Drosophila melanogaster vimar, GTPase-GDP dissociation stimulator vimar [A1Z6S7]

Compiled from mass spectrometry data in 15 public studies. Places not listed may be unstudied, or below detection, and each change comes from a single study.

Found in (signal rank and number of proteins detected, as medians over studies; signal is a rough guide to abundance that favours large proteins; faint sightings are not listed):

  S2R+ cells — no. 590 of 4200 (1 study)
  preblastoderm embryo extract — no. 620 of 2500 (1 study)
  testis — no. 1400 of 5700 (1 study)
  prepupa — no. 1900 of 6900 (1 study)
  S2 cells — no. 830 of 1400 (1 study)
  S2 cells (Drosophila melanogaster with Cricket paralysis virus) — no. 850 of 1400 (1 study)
  head — no. 1800 of 5300 (3 studies, 1300 to 2400)
  flight muscle — no. 1300 of 2200 (1 study)
  embryo — no. 1100 of 1600 (1 study)
  midgut — no. 1500 of 2400 (1 study)
  larva — no. 2100 of 5100 (2 studies, 1700 to 2600)

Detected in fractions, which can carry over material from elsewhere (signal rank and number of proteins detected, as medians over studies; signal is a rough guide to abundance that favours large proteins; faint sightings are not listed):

  L2-4 cells, cytoplasm — no. 670 of 3300 (1 study)
  S2 cells, lipid droplets — no. 840 of 4100 (1 study)
  L2-4 cells, membranes — no. 960 of 3900 (1 study)

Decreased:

  dissected guts of adult female Drosophila melanogaster; P. entomophila infection (16 h) vs uninfected: 1.8-fold (n=5)